== CMP-sialic acid transporter (SLC35A1) in Homo sapiens ==

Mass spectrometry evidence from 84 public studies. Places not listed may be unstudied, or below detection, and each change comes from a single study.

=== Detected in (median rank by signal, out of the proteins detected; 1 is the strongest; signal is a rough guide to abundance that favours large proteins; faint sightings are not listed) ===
  NCI-H2030 cells: rank 2100 of 7900 (1 study)
  NUGC-4 cells: rank 1200 of 2300 (1 study)
  KM12C cells: rank 2200 of 6800 (1 study)
  KM12SM cells: rank 2500 of 6700 (1 study)
  SK-MEL-147 cells: rank 2800 of 8000 (1 study)
  intestinal organoid monolayers (Homo sapiens with microbial community): rank 2700 of 6300 (1 study)
  jejunal enterocytes: rank 3100 of 6200 (1 study)
  colon mucosa: rank 2600 of 4200 (1 study)
  mammary xenograft tumor (Homo sapiens with Mus musculus): rank 3700 of 8100 (1 study)
  Merkel cell carcinoma xenograft tumor (Homo sapiens with Mus musculus): rank 4300 of 11000 (1 study)
  colon: rank 2700 of 4300 (2 studies, 2500 to 2900)
  PC-3 cells: rank 3800 of 7200 (2 studies, 3700 to 4000)
  SK-MEL-2 cells: rank 4100 of 8000 (1 study)
  MCF7 and T47D cells: rank 4000 of 7400 (1 study)
  SW620 cells: rank 4000 of 7300 (2 studies, 3700 to 4400)
  MIA PaCa-2 cells: rank 4200 of 7700 (2 studies, 3200 to 5100)
  cultured adipocytes: rank 3700 of 6000 (1 study)
  SEM cells: rank 4300 of 8100 (1 study)
  hepatocytes: rank 3500 of 5200 (1 study)
  valve interstitial cells: rank 4200 of 7600 (1 study)
  dermal microvascular endothelial cells: rank 3900 of 6500 (1 study)
  SW480 cells: rank 4300 of 7400 (2 studies, 4200 to 4400)
  peripheral blood mononuclear cells: rank 4000 of 6300 (1 study)
  MFM223 and MDA-MB-231 cells: rank 4200 of 6900 (1 study)
  NCI-H1975 cells: rank 4500 of 7900 (1 study)
  colorectal tumor: rank 5100 of 10000 (1 study)
  proximal tubular epithelial cells: rank 4100 of 6400 (1 study)
  A549-ACE2 cells (Homo sapiens with Severe acute respiratory syndrome coronavirus 2): rank 4100 of 6300 (1 study)
  SKOV3-IP1 cells: rank 4100 of 6300 (1 study)
  foreskin fibroblasts: rank 4900 of 9000 (1 study)
  A549-ACE2 cells: rank 4200 of 6300 (1 study)
  cultured cancer cells: rank 4800 of 8300 (1 study)
  OV231 cells: rank 4500 of 7200 (1 study)
  Calu-3 cells (Homo sapiens with Severe acute respiratory syndrome coronavirus 2): rank 4700 of 7400 (1 study)
  HT-1080 cells: rank 5100 of 8900 (1 study)
  22Rv1 cells: rank 4800 of 7300 (1 study)
  hepatic stellate cells: rank 4500 of 6400 (1 study)
  N/TERT-1 keratinocytes: rank 4600 of 6900 (1 study)
  OVCAR-8 cells: rank 4600 of 6600 (1 study)
  embryoid bodies: rank 5400 of 9000 (1 study)
  HCT116 cells: rank 5200 of 8400 (2 studies, 4900 to 5600)
  COR-L24 cells: rank 5300 of 8500 (1 study)
  VCaP cells: rank 4800 of 7100 (1 study)
  Ewing sarcoma cells: rank 5000 of 7300 (1 study)
  HepG2 cells: rank 5300 of 8200 (1 study)
  embryonic stem cells: rank 5800 of 9300 (2 studies, 5700 to 5900)
  PANC-1 cells: rank 5600 of 8600 (1 study)
  HT-29 cells: rank 5800 of 9100 (3 studies, 1800 to 6600)
  CD4+ T cells: rank 5300 of 7700 (1 study)
  MCF7 cells: rank 5600 of 8300 (4 studies, 2300 to 6000)
  SW1463 cells: rank 5800 of 8600 (1 study)
  TT cells: rank 5700 of 8100 (1 study)
  T-REx-293 cells: rank 6000 of 8900 (1 study)
  PSN1 cells: rank 6000 of 8900 (1 study)
  lymphoma cell lines: rank 6200 of 9100 (1 study)
  iPSC-derived dopaminergic neurons: rank 6100 of 8800 (1 study)
  D283 Med cells: rank 6600 of 9600 (1 study)
  MDA-MB-468 cells: rank 7300 of 11000 (1 study)

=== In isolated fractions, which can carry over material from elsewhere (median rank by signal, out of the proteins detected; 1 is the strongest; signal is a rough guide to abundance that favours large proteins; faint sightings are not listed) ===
  NLF cells, plasma membrane: rank 800 of 4300 (1 study)
  A549 cells, late endosomes (Homo sapiens with Influenza A virus): rank 1200 of 7200 (1 study)
  neuroblastoma xenograft, plasma membrane: rank 1200 of 4400 (1 study)
  A549 cells, early endosomes (Homo sapiens with Influenza A virus): rank 1900 of 7400 (1 study)

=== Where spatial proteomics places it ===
  Golgi apparatus, including endosome and lysosome: HCC827 cells, MCF7 cells, NCI-H322 cells, U251 cells
  golgi apparatus: HEK293 cells

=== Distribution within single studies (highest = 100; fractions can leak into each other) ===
  SK-BR-3 cells 100, MCF7 cells 98, LCC2 cells 94, HCC1187 cells 91, down to HCC1954 cells 39
  HCC1419 cells 100, T47D cells 59, MCF7 cells 58, CAL-51 cells 35, down to SUM149PT cells 19
  NALM-6 cells 100, 380 cells 88, COG-LL-355h cells 84, TALL-104 cells 75, down to LC4-1 cells 27
  MCF7 cells 100, NCI-H2030 cells 49, SK-MEL-2 cells 28, SK-MEL-147 cells 27, down to NCI-H1975 cells 24
  fractions of MDA-MB-231 cells: motile vesicles 100, large extracellular vesicles 36, blebbisomes 36, small extracellular vesicles 33

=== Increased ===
  STM METTL3 inhibitor vs DMSO — cultured human cells — 1.6-fold (n=4)
  14 days of differentiation (PBS) vs undifferentiated — human neural stem cells differentiated in culture for 14 days vs human neural stem cells in culture — 2.8-fold (n=3)
  embryoid body differentiation vs undifferentiated stem cells — embryoid bodies differentiated from human HS980 embryonic stem cells vs human HS980 embryonic stem cells — 1.6-fold (n=3)
  MERS-CoV infection (24 h) vs mock — human Huh7 hepatoma cells — 2.5-fold (n=3)
  replicative senescent vs proliferative — total lysate of human IMR90 lung fibroblasts — 1.5-fold (n=4)
  Inflachromene (5 days) vs untreated — proliferative early-passage human IMR90 lung fibroblasts — 1.6-fold (n=3)
  day 1 vs day 0 of neuronal differentiation — H9 human embryonic stem cells differentiating into induced neurons by NGN2 induction — 1.6-fold (n=2)
  day 2 vs day 0 of neuronal differentiation — H9 human embryonic stem cells differentiating into induced neurons by NGN2 induction — 2.1-fold (n=2)
  day 4 vs day 0 of neuronal differentiation — H9 human embryonic stem cells differentiating into induced neurons by NGN2 induction — 1.7-fold (n=2)
  day 6 vs day 0 of neuronal differentiation — H9 human embryonic stem cells differentiating into induced neurons by NGN2 induction — 2.1-fold (n=2); this study has 3 more such comparisons
  day 17 of differentiation vs day 0 — human induced pluripotent stem cells differentiated into keratinocytes in culture — 2.8-fold (n=5)
  ATP6V1E1 knockdown vs non-targeting control — lysosomes isolated by Lyso-IP from human K562 CRISPRi cells (total lysosomal extract) — 1.9-fold (n=3)
  3T3-L1A-derived extracellular vesicles (2 µg/ml, 48 h) vs untreated — human MCF-7 breast cancer cells — 1.8-fold (n=9)
  long-term estrogen-deprived (LTED) vs parental, both serum-starved and unstimulated — human MCF7 breast cancer cells — 1.6-fold (n=3)
  tamoxifen-resistant (TAMR) vs parental, both serum-starved and unstimulated — human MCF7 breast cancer cells — 2-fold (n=3)
  long-term estrogen-deprived (LTED) cells in their own estrogen-free medium vs parental cells in normal medium — human MCF7 breast cancer cells — 2-fold (n=3)
  tamoxifen-resistant (TAMR) cells with 4-hydroxytamoxifen vs parental cells in normal medium — human MCF7 breast cancer cells — 2-fold (n=3)
  long-term estrogen deprivation vs parental regular medium — human MCF7 breast cancer cells — 2.1-fold (n=3)
  500 nM brequinar (7 days) vs DMSO — human PaTu-8902 pancreatic cancer cells — 1.5-fold (n=3)
  5 uM brequinar (7 days) vs DMSO — human PaTu-8902 pancreatic cancer cells — 1.7-fold (n=3)
  differentiation for 10 days vs undifferentiated, wild type — human SH-SY5Y neuroblastoma cells — 1.8-fold (n=3)
  hypoxia vs normoxia, both at pH 7.4 — human SW1222 colorectal cancer cells — 2.6-fold (n=3)
  2% DMSO vs N2B27 medium without DMSO — human naive pluripotent stem cells differentiated in 2D culture toward trophectoderm — 1.8-fold

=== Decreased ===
  vemurafenib (24 h) vs untreated — human A375 melanoma cells — quantified only in untreated (n=3)
  colon tumour vs non-tumour mucosa — extracellular vesicles isolated from the interstitium of human colon tissue — 1.9-fold (n=10)
  hypoxia (1% O2, 1 week) vs normoxia (21% O2) — human HEK293 wild-type cells — 1.7-fold (n=3)
  FOXRED1 knockout vs wild type — human HEK293T cells — 1.8-fold (n=3)
  25 µM mitragynine (24 h) vs DMSO vehicle — human HT-29 colorectal adenocarcinoma cells — 2.8-fold (n=5)
  50 µM mitragynine (24 h) vs DMSO vehicle — human HT-29 colorectal adenocarcinoma cells — 2.5-fold (n=5)
  iPSC 201B7 vs parental dermal fibroblasts — human induced pluripotent stem cells 201B7 vs human dermal fibroblasts HDF1388 in culture — 2.1-fold (n=3)
  passage 0 vs day 17 of differentiation — human induced pluripotent stem cells differentiated into keratinocytes in culture — 1.8-fold (n=5)
  squamous cell carcinoma vs adenocarcinoma — early-stage non-small cell lung cancer tumours — 1.3-fold (n=32)
  doxycycline-induced CDS2 knockout vs DMSO vehicle — human OMM2.5 uveal melanoma cells expressing Cas9 with a doxycycline-inducible CDS2 sgRNA — 1.3-fold (n=3)
  CDS2 knockout vs control sgRNA — human SK-MEL-2 melanoma cells — 4.1-fold (n=4)
  500 nM decitabine vs untreated — human SKOV3-IP1 ovarian cancer cells — 1.7-fold (n=3)

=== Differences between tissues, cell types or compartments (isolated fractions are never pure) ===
  late vs early endosomes, infected without amphotericin B — Homo sapiens A549 cells — 1.9-fold higher (n=3)
  foreskin fibroblasts vs H9 embryonic stem cells — Homo sapiens — 1.5-fold higher (n=3)
  MoVes vs small EVs — extracellular vesicles from human MDA-MB-231 breast cancer cells — 3.2-fold higher (n=3)

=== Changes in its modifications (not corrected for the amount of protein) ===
  K331 ubiquitination (GlyGly-Lys) (P78382): SARS-CoV-2 infection (24 h) vs mock — human A549-ACE2 cells — quantified only in SARS-CoV-2 24 h (n=4)